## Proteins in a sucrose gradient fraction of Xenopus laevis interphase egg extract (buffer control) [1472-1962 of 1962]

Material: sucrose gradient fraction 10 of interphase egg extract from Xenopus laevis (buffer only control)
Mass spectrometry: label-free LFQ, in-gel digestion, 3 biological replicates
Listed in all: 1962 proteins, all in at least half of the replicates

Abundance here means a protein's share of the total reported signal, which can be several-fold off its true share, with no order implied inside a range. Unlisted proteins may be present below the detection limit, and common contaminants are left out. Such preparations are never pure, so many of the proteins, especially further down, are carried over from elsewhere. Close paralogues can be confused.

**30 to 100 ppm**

| gene or accession | protein name |
| --- | --- |
| A0A1L8F5F6 | plexin-A3 |
| A0A1L8FER8 | heterogeneous nuclear ribonucleoprotein H3 isoform X1 |
| A0A1L8FTP4 | E3 ubiquitin-protein ligase UBR5 isoform X1 |
| A0A1L8FZY9 | NADH dehydrogenase [ubiquinone] 1 beta subcomplex subunit 9 |
| A0A1L8GB69 | long-chain-fatty-acid--CoA ligase 3 isoform X1 |
| A0A1L8GP01 | thiosulfate sulfurtransferase isoform X1 |
| A0A1L8H7M8 | heterogeneous nuclear ribonucleoprotein R isoform X2 |
| A0A1L8HF79 | Nucleoside diphosphate kinase 7 |
| A0A1L8HKM0 | Succinate--CoA ligase |
| A0A1L8HKX4 | RNA helicase |
| A0A1L8HNY5 | intraflagellar transport protein 74 homolog |
| A0A8J0T159 | GTP-binding protein SAR1a |
| A0A8J0T1K1 | Oxysterol-binding protein |
| A0A8J0U9L9 | phosphoenolpyruvate carboxykinase (GTP) |
| A0A8J0UA33 | hypermethylated in cancer 2 protein isoform X1 |
| A0A8J0UL41 | TRAF2 and NCK-interacting protein kinase isoform X1 |
| A0A8J0URD6 | DnaJ homolog subfamily C member 2 |
| A0A8J0URS2 | Isocitrate dehydrogenase |
| A0A8J0UXC2 | high mobility group protein HMGI-C isoform X1 |
| A0A8J0V5T8 | cAMP-dependent protein kinase |
| A0A8J0VDW6 | Aminopeptidase |
| A0A8J1KH53 | heterogeneous nuclear ribonucleoprotein U-like protein 2 isoform X1 |
| A0A8J1LCC6 | 6-phosphogluconate dehydrogenase, decarboxylating |
| A0A8J1M285 | ataxin-2-like protein isoform X1 |
| A0A8J1MEM6 | HECT-type E3 ubiquitin transferase |
| A0A8J1MJL3 | thromboxane A synthase 1, platelet isoform X1 |
| A0A8J1MQ88 | Clathrin light chain |
| A0A8J1MYY9 | protein polybromo-1-like |
| A0A8J1MZF9 | Inosine-5-monophosphate dehydrogenase |
| aar2.L | Protein AAR2 homolog |
| acad11.L | acyl-CoA dehydrogenase family member 11 |
| acsbg2 | Long-chain-fatty-acid--CoA ligase ACSBG2 |
| actn1.S | Uncharacterized protein LOC431885 isoform X1 |
| adam10 | Disintegrin and metalloproteinase domain-containing protein 10 |
| ahnak.L | neuroblast differentiation-associated protein AHNAK |
| aldh2.L | MGC80785 protein |
| ankfy1.L | rabankyrin-5 isoform X1 |
| ap2m1 | AP-2 complex subunit mu |
| aqr.L | RNA helicase aquarius |
| arfip1.L | ADP ribosylation factor interacting protein 1 L homeolog isoform X1 |
| atic.S | Bifunctional purine biosynthesis protein ATIC |
| atp2b1.L | Calcium-transporting ATPase |
| atp5f1a.S | ATP synthase subunit alpha |
| atp5f1c.L | ATP synthase subunit gamma |
| atp5if1.L | ATP synthase F1 subunit epsilon |
| atp5po.S | ATP synthase subunit O, mitochondrial |
| atr | Serine/threonine-protein kinase atr |
| baz1a.L | bromodomain adjacent to zinc finger domain protein 1A isoform X1 |
| bicc1-b | Protein bicaudal C homolog 1-B |
| bnip1.L | BCL2/adenovirus E1B 19kDa interacting protein 1 L homeolog |
| capn1.L | Calpain-1 catalytic subunit |
| capns2.L | Calpain small subunit 1 |
| cdca3 | Cell division cycle-associated protein 3 |
| ciapin1 | Anamorsin |
| ckb.S | creatine kinase |
| cltcl1.S | Clathrin heavy chain |
| cnot2.L | CCR4-NOT transcription complex subunit 2 |
| cog1.S | Conserved oligomeric Golgi complex subunit 1 |
| copg2 | Coatomer subunit gamma-2 |
| cops3.S | COP9 signalosome complex subunit 3 |
| csn8 | COP9 signalosome complex subunit 8 |
| cspp1.L | centrosome and spindle pole-associated protein 1 isoform X1 |
| cttn.S | Cttn protein |
| cul3b/cul3a | Cullin-3-B |
| cyp8b1.S | cytochrome P450 family 8 subfamily B member 1, gene 1 S homeolog isoform X1 |
| dap.S | MGC53808 protein |
| dazap1.L | DAZ-associated protein 1-like isoform X1 |
| dctn1.S | Dynactin subunit 1 |
| ddrgk1.L | DDRGK domain-containing protein 1 |
| derl1.L | Derlin |
| dhrs12.L | MGC81751 protein |
| dnajb12.S | DnaJ heat shock protein family (Hsp40) member B12 S homeolog |
| dnajc1.L | dnaJ homolog subfamily C member 1 |
| dnajc10 | DnaJ homolog subfamily C member 10 |
| dnajc25 | DnaJ homolog subfamily C member 25 |
| dpm3.L | Dolichol-phosphate mannosyltransferase subunit 3 |
| elmod2.L | ELMO/CED-12 domain containing 2 L homeolog |
| elp1 | Putative elongator complex protein 1 |
| elp3 | Elongator complex protein 3 |
| emc7.S | ER membrane protein complex subunit 7 |
| eno1.L | phosphopyruvate hydratase |
| fn1 | Fibronectin |
| focad.L | focadhesin isoform X1 |
| g6pd.L | Glucose-6-phosphate 1-dehydrogenase |
| golga5 | Golgin subfamily A member 5 |
| gosr1.L | Golgi SNAP receptor complex member 1 |
| gtse1.S | G2 and S-phase expressed 1 S homeolog isoform X1 |
| hadh.L | Hadhsc-prov protein |
| hectd3.L | HECT domain containing E3 ubiquitin protein ligase 3 L homeolog |
| hnrnpu.L | heterogeneous nuclear ribonucleoprotein U |
| hsd17b10.L | Hadh2-prov protein |
| hspa4.L | Heat shock 70 kDa protein 4 |
| igf2r.L | cation-independent mannose-6-phosphate receptor |
| ints10.L | Integrator complex subunit 10 |
| ints11.L | Integrator complex subunit 11 |
| ints13 | Integrator complex subunit 13 |
| ints6-a/ints6-b | Integrator complex subunit 6-A |
| ints7.S | Integrator complex subunit 7 |
| ints9 | Integrator complex subunit 9 |
| ipo5.L | Karyopherin-beta 3 variant |
| itga5 | Integrin alpha-5 |
| jagn1 | Protein jagunal homolog 1 |
| kiaa0100.L | protein KIAA0100 |
| kif14l.L | kinesin-like protein KIF14 isoform X1 |
| kif2c | Kinesin-like protein KIF2C |
| lima1.S | LIM domain and actin-binding protein 1 isoform X2 |
| LOC108697591 | eukaryotic translation initiation factor 2-alpha kinase 3 isoform X1 |
| LOC108697599 | ATP synthase subunit |
| LOC108698945 | WD repeat-containing protein 62 |
| LOC108703274 | lysosomal alpha-glucosidase |
| LOC108705395 | plexin-B3-like isoform X1 |
| LOC108705521 | Acetyltransferase component of pyruvate dehydrogenase complex |
| LOC108708165 | complement receptor type 1 isoform X1 |
| LOC108708224 | serine/arginine-rich splicing factor 4 isoform X1 |
| LOC108709286 | Uncharacterized protein LOC108709286 isoform X1 |
| LOC108709441 | Inositol 1,4,5-trisphosphate receptor |
| LOC108711114 | afamin |
| LOC108712252 | protein mono-ADP-ribosyltransferase PARP12 isoform X1 |
| LOC108716231 | E1A-binding protein p400 isoform X2 |
| LOC108718604 | protein FAM91A1 isoform X1 |
| LOC121403141 | albumin-like |
| LOC443608 | Uncharacterized protein LOC443608 isoform X1 |
| lrrc59 | Leucine-rich repeat-containing protein 59 |
| lsm12 | Protein LSM12 |
| mars1 | Methionine--tRNA ligase, cytoplasmic |
| mdn1.L | MGC82653 protein |
| me2.S | Malic enzyme |
| med15.S | Mediator of RNA polymerase II transcription subunit 15 |
| med16 | Mediator of RNA polymerase II transcription subunit 16 |
| med23 | Mediator of RNA polymerase II transcription subunit 23 |
| med24 | Mediator of RNA polymerase II transcription subunit 24 |
| MGC86530 | MGC86530 protein |
| msh6.L | DNA mismatch repair protein |
| mtbp | Mdm2-binding protein |
| myo5a.L | myosin VA L homeolog isoform X1 |
| naa50 | N-alpha-acetyltransferase 50 |
| ndufa6.L | NADH dehydrogenase [ubiquinone] 1 alpha subcomplex subunit 6 |
| ndufa7.L | NADH dehydrogenase [ubiquinone] 1 alpha subcomplex subunit 7 |
| ndufb10.S | NADH dehydrogenase [ubiquinone] 1 beta subcomplex subunit 10 |
| ndufs5.L | NADH dehydrogenase [ubiquinone] iron-sulfur protein 5 |
| ndufv2.L | NADH dehydrogenase [ubiquinone] flavoprotein 2, mitochondrial |
| nnt.L | proton-translocating NAD(P)(+) transhydrogenase |
| npm2.S | nucleoplasmin-like isoform X1 |
| nsdhl.S | sterol-4-alpha-carboxylate 3-dehydrogenase, decarboxylating |
| nucb2.S | MGC83153 protein |
| nudt19 | Acyl-coenzyme A diphosphatase NUDT19 |
| nufip1.L | nuclear fragile X mental retardation-interacting protein 1 |
| nup205.L | nuclear pore complex protein Nup205 |
| nup50.L | Nuclear pore complex protein Nup50 |
| nup88.L | Nup88A protein |
| orc2 | Origin recognition complex subunit 2 |
| osbpl11.L | Oxysterol-binding protein |
| P33148 | EP-cadherin |
| p3h1.L | procollagen-proline 3-dioxygenase |
| P62972 | Polyubiquitin |
| pabpc1-b/pabpc1-a | Polyadenylate-binding protein 1-B |
| paics.2.L | Uncharacterized protein paics.2.L isoform X1 |
| pdhx.S | Dihydrolipoamide acetyltransferase component of pyruvate dehydrogenase complex |
| pgap1 | GPI inositol-deacylase |
| pipox.L | sarcosine oxidasee (formaldehyde-forming) |
| pkmyt1 | Membrane-associated tyrosine- and threonine-specific cdc2-inhibitory kinase |
| plk1.L | Serine/threonine-protein kinase PLK |
| plod1.L | procollagen-lysine 5-dioxygenase |
| plscr2.S | Phospholipid scramblase |
| pold1.L | DNA polymerase |
| pold3.L | DNA polymerase delta subunit 3 |
| pomt1.S | Dolichyl-phosphate-mannose--protein mannosyltransferase |
| por.L | NADPH--cytochrome P450 reductase |
| prkdc | DNA-dependent protein kinase catalytic subunit |
| psen1 | Presenilin-1 |
| ptbp1.S | Polypyrimidine tract-binding protein 1 |
| ptgfrn.S | prostaglandin F2 receptor negative regulator |
| pycr3.L | Pyrroline-5-carboxylate reductase |
| Q08AX2 | Serpin H1 |
| Q2VPI2 | MGC132026 protein |
| Q4KLX3 | Prolyl endopeptidase |
| Q4QR31 | Dolichol-phosphate mannosyltransferase subunit 1 |
| Q5FWV1 | Vacuolar protein sorting-associated protein 35 |
| Q5I000 | LOC496306 protein |
| Q5M7F0 | LOC496218 protein |
| Q5XHE2 | Ubiquitin carboxyl-terminal hydrolase |
| Q63ZR4 | LOC494816 protein |
| Q63ZU4 | LOC494733 protein |
| Q66IN5 | MGC86492 protein |
| Q6AXB3 | Serine hydroxymethyltransferase |
| Q6AZJ0 | Glutamate dehydrogenase |
| Q6DKD8 | Glycylpeptide N-tetradecanoyltransferase |
| Q6GMA0 | Tyrosine-protein phosphatase non-receptor type |
| Q6GNR2 | MGC80941 protein |
| Q6NTR0 | Uroporphyrinogen decarboxylase |
| Q6P416 | MGC68514 protein |
| Q8AVG6 | DnaJ heat shock protein family (Hsp40) member A1 L homeolog |
| Q8UW67 | Synaptogyrin |
| Q91832 | LOC397771 protein |
| Q9PWG8 | Coronin |
| rab27b.L | small monomeric GTPase |
| rad50.L | DNA repair protein RAD50.L |
| rfc4.L | RFC2 protein |
| rfc5.S | MGC80325 protein |
| rpl12.S | 60S ribosomal protein L12 |
| rpl37a | Large ribosomal subunit protein eL43 |
| rpl5.L | 60S ribosomal protein L5-B |
| rpl7.L | MGC130910 protein |
| sdhb | Succinate dehydrogenase [ubiquinone] iron-sulfur subunit, mitochondrial |
| sec63.L | LOC495416 protein |
| sel1l.S | protein sel-1 homolog 1 |
| selenon.L | selenoprotein N L homeolog |
| serpinb6.L | serpin family B member 6 L homeolog isoform X1 |
| sgo2.L | shugoshin 2 L homeolog isoform X1 |
| sgpl1.L | sphingosine-1-phosphate lyase 1 |
| slc25a13.L | MGC69168 protein |
| slc39a7.S | zinc transporter SLC39A7 isoform X1 |
| slc44a1 | Choline transporter-like protein 1 |
| slc4a1ap.L | kanadaptin isoform X1 |
| sltm | SAFB-like transcription modulator |
| smarcc1.S | SWI/SNF complex subunit SMARCC1-like isoform X1 |
| srrm2.S | serine/arginine repetitive matrix protein 2 isoform X1 |
| ssx2ip-b | Afadin- and alpha-actinin-binding protein B |
| stim1.S | stromal interaction molecule 1 |
| stmn1-a | Stathmin-1-A |
| stx18.L | Syntaxin-18 |
| syvn1-a | E3 ubiquitin-protein ligase synoviolin A |
| tax1bp1.S | tax1 binding protein 1 S homeolog isoform X1 |
| tcof1.S | Treacher Collins-Franceschetti syndrome 1 S homeolog isoform X1 |
| tdrd6 | Tudor domain-containing 6-like |
| tfip11 | Tuftelin-interacting protein 11 |
| thoc7 | THO complex subunit 7 homolog |
| thop1.S | thimet oligopeptidase |
| ticrr | Treslin |
| tnpo2.S | LOC495010 protein |
| tpt1 | Translationally-controlled tumor protein homolog |
| tram1l1 | Translocating chain-associated membrane protein 1-like 1 |
| trim25.S | E3 ubiquitin/ISG15 ligase TRIM25 isoform X1 |
| trpv4.L | transient receptor potential cation channel subfamily V member 4 |
| tubb4a.L | Tubulin beta chain |
| ube2n.L | ubiquitin-conjugating enzyme E2 N |
| ufd1.S | MGC68571 protein |
| ufsp2 | Ufm1-specific protease 2 |
| uqcrb.S | Cytochrome b-c1 complex subunit 7 |
| use1.L | Vesicle transport protein USE1 |
| vcl.S | Vinculin |
| velo1.L | Velo1 |
| vmp1 | Vacuole membrane protein 1 |
| vps13c.L | vacuolar protein sorting-associated protein 13C isoform X1 |
| vps45.S | LOC495045 protein |
| vtgb1.S | vitellogenin-B2 |
| wdr1-b | WD repeat-containing protein 1-B |
| wdr33.S | pre-mRNA 3 end processing protein WDR33 isoform X1 |
| wdr43.L | WD repeat-containing protein 43 |
| XB1017155.S | F-box/WD repeat-containing protein pof1 isoform X1 |
| xrcc6.L | LOC398357 protein |
| yes1 | Tyrosine-protein kinase Yes |
| zc3h14 | Zinc finger CCCH domain-containing protein 14 |
| zpd.L | Zona pellucida glycoprotein homolog |
| zzef1.S | zinc finger ZZ-type and EF-hand domain-containing protein 1 |

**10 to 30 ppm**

| id | protein |
| --- | --- |
| A0A1L8ELK4 | Phospholipid-transporting ATPase |
| A0A1L8EUQ4 | Tubulin-specific chaperone D |
| A0A1L8EVW6 | signal transducing adapter molecule 2 |
| A0A1L8F5C0 | immunoglobulin superfamily member 8 |
| A0A1L8FPS2 | Beta-1,4-galactosyltransferase |
| A0A1L8G1U3 | Sorting nexin |
| A0A1L8G493 | GMP synthase (glutamine-hydrolyzing) |
| A0A1L8G551 | E3 ubiquitin-protein ligase |
| A0A1L8GMP9 | laminin subunit gamma-1 isoform X1 |
| A0A1L8GTM2 | Inosine-5-monophosphate dehydrogenase |
| A0A1L8GXG6 | Glucosamine-6-phosphate isomerase |
| A0A1L8H748 | serine--tRNA ligase |
| A0A1L8HCP8 | carbonyl reductase (NADPH) |
| A0A1L8HG85 | protein NipSnap homolog 2 |
| A0A1L8HLS8 | pleiotropic regulator 1 |
| A0A1L8HPK1 | apoptotic chromatin condensation inducer 1 S homeolog isoform X1 |
| A0A310U8H2 | ATP-binding cassette sub-family D member 1 |
| A0A8J0TRG9 | tumor protein D52-like 2 L homeolog isoform X1 |
| A0A8J0UJ11 | Conserved oligomeric Golgi complex subunit 3 |
| A0A8J0UU13 | Uncharacterized protein LOC100127298 isoform X2 |
| A0A8J0UXW6 | vesicular integral-membrane protein VIP36 |
| A0A8J0VEM3 | protein-tyrosine-phosphatase |
| A0A8J1L3M3 | ribonuclease 3 |
| A0A8J1LEX8 | AP-2 complex subunit alpha |
| A0A8J1LK95 | ubiquitin-associated protein 2-like isoform X1 |
| A0A8J1LL22 | ceramide synthase 2 |
| A0A8J1LLT5 | Uncharacterized protein LOC414686 isoform X1 |
| A0A8J1LLV2 | metastasis associated 1 S homeolog isoform X1 |
| A0A8J1LN33 | gephyrin S homeolog isoform X1 |
| A0A8J1M1C3 | lipopolysaccharide-responsive and beige-like anchor protein |
| A0A8J1M3V4 | Alpha-mannosidase |
| A0A8J1MGV2 | arfaptin-2 isoform X1 |
| A0A8J1MRS4 | Protein phosphatase 1 regulatory subunit |
| A2RRW9 | COP9 signalosome complex subunit 4 |
| abhd16a.L | Phosphatidylserine lipase ABHD16A |
| acsl4.S | LOC100174803 protein |
| actr10.L | LOC495357 protein |
| adh5.L | S-(hydroxymethyl)glutathione dehydrogenase |
| alb-b | Albumin B |
| aldh3a2.L | Aldehyde dehydrogenase |
| alg13l.L | N-acetylglucosaminyldiphosphodolichol N-acetylglucosaminyltransferase |
| alg9.L | Mannosyltransferase |
| angel1.L | protein angel homolog 1 isoform X1 |
| arid2.S | AT-rich interactive domain-containing protein 2 isoform X1 |
| arpc4 | Actin-related protein 2/3 complex subunit 4 |
| ascc3.L | Activating signal cointegrator 1 complex subunit 3 |
| asl.L | argininosuccinate lyase isoform X1 |
| atp6v1c1 | V-type proton ATPase subunit C 1 |
| aurka-a | Aurora kinase A-A |
| B9UR70 | Kinesin 13B |
| birc6.L | baculoviral IAP repeat-containing protein 6 isoform X1 |
| calu | Calumenin |
| ccdc93 | Coiled-coil domain-containing protein 93 |
| ccpg1.L | cell cycle progression protein 1 isoform X2 |
| cdca9 | Borealin-2 |
| cdk5rap3.L | CDK5 regulatory subunit associated protein 3 L homeolog |
| cenpe.L | centromere-associated protein E isoform X1 |
| cep131.L | centrosomal protein of 131 kDa isoform X1 |
| cept1 | Choline/ethanolaminephosphotransferase 1 |
| chchd6-a | MICOS complex subunit mic25-a |
| clasp1b/clasp1-a | CLIP-associating protein 1-B |
| clcc1 | Chloride channel CLIC-like protein 1 |
| clptm1.L | cleft lip and palate transmembrane protein 1 homolog isoform X1 |
| cnot1.S | CCR4-NOT transcription complex subunit 1 isoform X1 |
| copb2.L | Coatomer subunit beta |
| cops5 | COP9 signalosome complex subunit 5 |
| cpne1.S | MGC82415 protein |
| cpsf3.S | cleavage and polyadenylation specificity factor subunit 3 |
| creld1.L | protein disulfide isomerase CRELD1 |
| csde1.L | cold shock domain containing E1 L homeolog isoform X1 |
| csn1 | COP9 signalosome complex subunit 1 |
| ctnna1.S | Alpha(E)-catenin |
| ctsa.L | Carboxypeptidase |
| dbn1.S | drebrin 1 S homeolog isoform X1 |
| dcaf1.S | DDB1- and CUL4-associated factor 1 isoform X1 |
| ddx3x.L | RNA helicase |
| dhrs7b | Dehydrogenase/reductase SDR family member 7B |
| dicer1.S | Endoribonuclease Dicer-S |
| dmap1.L | DNA methyltransferase 1 associated protein 1 L homeolog |
| dpp4.L | MGC64382 protein |
| dsc3.S | MGC85083 protein |
| ece1.S | Endothelin-converting enzyme 1 |
| edc4.S | Enhancer of mRNA-decapping protein 4 |
| edem3 | ER degradation-enhancing alpha-mannosidase-like protein 3 |
| eea1.S | early endosome antigen 1 isoform X1 |
| ehmt2.L | histone-lysine N-methyltransferase EHMT2 isoform X1 |
| eif2b2.L | eukaryotic translation initiation factor 2B subunit beta L homeolog isoform X1 |
| emc1 | ER membrane protein complex subunit 1 |
| emilin2.L | elastin microfibril interfacer 2 L homeolog isoform X1 |
| enpp6 | Glycerophosphocholine cholinephosphodiesterase ENPP6 |
| ergic3 | Endoplasmic reticulum-Golgi intermediate compartment protein 3 |
| etfb.L | Electron transfer flavoprotein subunit beta |
| exoc1.S | exocyst complex component 1 isoform X1 |
| faap100.L | Uncharacterized protein LOC414454 isoform X1 |
| fam8a1.L | protein FAM8A1 |
| filip1.L | filamin-A-interacting protein 1 isoform X1 |
| fis1.L | Mitochondrial fission 1 protein |
| fkbp15.L | peptidylprolyl isomerase |
| fkbp3.L | peptidylprolyl isomerase |
| fscn1.S | Fascin |
| gamt-a | Guanidinoacetate N-methyltransferase A |
| gbp1.L | Gbp2 protein |
| gca.S | MGC68559 protein |
| golgb1.S | golgin subfamily B member 1 isoform X2 |
| gorasp1.L | Golgi reassembly-stacking protein 1 |
| hagh.L | hydroxyacylglutathione hydrolase L homeolog isoform X1 |
| heatr1.S | HEAT repeat-containing protein 1 |
| hpcal1 | Hippocalcin-like protein 1 |
| hs2st1 | Heparan sulfate 2-O-sulfotransferase 1 |
| ift172.L | intraflagellar transport protein 172 homolog |
| jup | Junction plakoglobin |
| kntc1.L | kinetochore-associated protein 1 isoform X1 |
| larp7.L | La-related protein 7 |
| las1l.S | ribosomal biogenesis protein LAS1L isoform X1 |
| lemd3.L | inner nuclear membrane protein Man1 isoform X1 |
| lig1 | DNA ligase 1 |
| lin28b | Protein lin-28 homolog B |
| LOC108695919 | guanylate-binding protein 1-like |
| LOC108696571 | 2-hydroxyacyl-CoA lyase 2 |
| LOC108699946 | Torsin |
| LOC108700992 | E3 ubiquitin-protein ligase RNF213 isoform X2 |
| LOC108701185 | myosin-10-like |
| LOC108704215 | Elongation factor Tu |
| LOC108715337 | zona pellucida sperm-binding protein 3 |
| LOC108719188 | AFG3-like protein 2 |
| lrrc47.L | MGC68895 protein |
| lsm11 | U7 snRNA-associated Sm-like protein LSm11 |
| lsm2.L | U6 snRNA-associated Sm-like protein LSm2 |
| lsm7.L | LSM7 homolog, U6 small nuclear RNA and mRNA degradation associated L homeolog |
| ltv1 | Protein LTV1 homolog |
| med18 | Mediator of RNA polymerase II transcription subunit 18 |
| metap1.S | Methionine aminopeptidase |
| mgat2l.L | MGC98819 protein |
| MGC115599 | MGC115599 protein |
| mif | Macrophage migration inhibitory factor |
| misp3.L | Uncharacterized protein misp3.L |
| mycbp2.L | RCR-type E3 ubiquitin transferase |
| myo18a.L | unconventional myosin-XVIIIa isoform X1 |
| naa40 | N-alpha-acetyltransferase 40 |
| naalad2.L | N-acetylated alpha-linked acidic dipeptidase 2 L homeolog isoform X1 |
| nat10.L | RNA cytidine acetyltransferase |
| ndufa12.S | NADH dehydrogenase [ubiquinone] 1 alpha subcomplex subunit 12 |
| ndufb7.L | NADH dehydrogenase [ubiquinone] 1 beta subcomplex subunit 7 |
| nol8.L | nucleolar protein 8 |
| npat | Protein NPAT |
| nucb1.L | Nucleobindin-1 |
| nup188.S | nucleoporin NUP188 |
| nup58.L | Nupl1 protein |
| optn | Optineurin |
| os9.S | protein OS-9 isoform X1 |
| P79922 | DNA (cytosine-5)-methyltransferase |
| pcyox1l.L | prenylcysteine oxidase-like |
| pdzd8.L | PDZ domain-containing protein 8 |
| pfas.S | phosphoribosylformylglycinamidine synthase |
| pgm3.L | Phosphoacetylglucosamine mutase |
| pitrm1 | Presequence protease, mitochondrial |
| pld2.L | Phospholipase |
| poc1b | POC1 centriolar protein homolog B |
| pofut2.L | GDP-fucose protein O-fucosyltransferase 2 |
| pola1 | DNA polymerase alpha catalytic subunit |
| pole.L | DNA polymerase epsilon catalytic subunit |
| pop1.L | ribonucleases P/MRP protein subunit POP1 isoform X1 |
| pphln1.L | Uncharacterized protein LOC495144 isoform X1 |
| ppp3ca.S | Serine/threonine-protein phosphatase |
| prmt1-b/prmt1-a | Protein arginine N-methyltransferase 1-B |
| psap.S | Prosaposin |
| ptdss2.L | Phosphatidylserine synthase |
| pum3.S | pumilio RNA binding family member 3 S homeolog isoform X1 |
| pus7.L | pseudouridine synthase 7 L homeolog isoform X1 |
| Q3KPV0 | MGC131303 protein |
| Q52KY5 | AP-3 complex subunit beta |
| Q5U255 | DNA-directed RNA polymerases I, II, and III subunit RPABC2 |
| Q6DDN9 | Cystathionine beta-synthase |
| Q6DEB0 | Pyruvate dehydrogenase E1 component subunit alpha |
| Q6DFG8 | Gyg protein |
| Q6GP09 | MGC80754 protein |
| Q6IR83 | MGC82167 protein |
| Q6JPI2 | Staufen |
| Q7ZWY1 | MGC52893 protein |
| Q7ZY58 | MGC53995 protein |
| Q9I905 | MGC64562 protein |
| rab23.S | MGC82152 protein |
| rbm15b.S | putative RNA-binding protein 15B |
| rbm19.L | LOC494769 protein |
| rhbdd2.L | rhomboid domain-containing protein 2 isoform X1 |
| riok1.L | Serine/threonine-protein kinase RIO1 |
| sdha-b | Succinate dehydrogenase [ubiquinone] flavoprotein subunit B, mitochondrial |
| septin7 | Septin-7 |
| sfxn1.L | Sidoreflexin |
| sh3glb1.S | Endophilin-B1 |
| slc25a11.L | MGC154791 protein |
| slc39a7.L | LOC100158375 protein |
| slc4a1ap.S | kanadaptin isoform X1 |
| smarcd1.L | SWI/SNF related, matrix associated, actin dependent regulator of chromatin, subfamily d, member 1 L homeolog |
| smc2 | Structural maintenance of chromosomes protein 2 |
| smtn.L | smoothelin isoform X1 |
| snx3.L | Sorting nexin-3 |
| spint2.L | putative Kunitz-type serine protease inhibitor isoform X1 |
| sptan1.S | spectrin alpha chain, non-erythrocytic 1 isoform X1 |
| sri.S | Sri protein |
| srp68.S | Signal recognition particle subunit SRP68 |
| srrm1.S | serine and arginine repetitive matrix 1 S homeolog isoform X1 |
| srsf9.L | serine/arginine-rich splicing factor 9 |
| ssbp1-b | Single-stranded DNA-binding protein 1-B, mitochondrial |
| stx8.S | MGC116467 protein |
| tm9sf2.L | Transmembrane 9 superfamily member |
| topbp1-A/topbp1-B | DNA topoisomerase 2-binding protein 1-A |
| tpp2.S | Tripeptidyl-peptidase 2 |
| triqk | Triple QxxK/R motif-containing protein |
| trrap.L | transformation/transcription domain-associated protein |
| tsc2.L | tuberin isoform X1 |
| tsr1 | Pre-rRNA-processing protein TSR1 homolog |
| uba6.L | ubiquitin-like modifier-activating enzyme 6 isoform X1 |
| ube3a.L | Ubiquitin-protein ligase E3A |
| ubn2.S | ubinuclein-2 isoform X1 |
| uhrf1 | E3 ubiquitin-protein ligase UHRF1 |
| urb1.L | nucleolar pre-ribosomal-associated protein 1 |
| uso1.L | General vesicular transport factor p115 |
| wdr3.S | LOC443590 protein |
| wdr81.L | WD repeat-containing protein 81 |
| wdr90.L | WD repeat-containing protein 90 |
| XB22167168.L | Nucleoporin NUP42 |
| XB5780651.S | Uncharacterized protein XB5780651.S |
| yars1 | Tyrosine--tRNA ligase, cytoplasmic |
| ythdc2.L | RNA helicase |
| ythdf2.L | YTH N(6)-methyladenosine RNA binding protein 2 L homeolog |
| zar1l.S | Protein ZAR1-like 1.S |
| zdhhc24.L | Palmitoyltransferase |
| znf638.L | zinc finger protein 638 isoform X1 |
| znf638.S | zinc finger protein 638 isoform X1 |
| zpy1.S | MGC86501 protein |

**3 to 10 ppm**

| gene name | description |
| --- | --- |
| aldh18a1.L | Delta-1-pyrroline-5-carboxylate synthase |
| dbnl-b | Drebrin-like protein B |
| lmnb3.L | Lamin-B3 |
| nup43.S | MGC154553 protein |
| nup54.S | nucleoporin 54kDa S homeolog isoform X1 |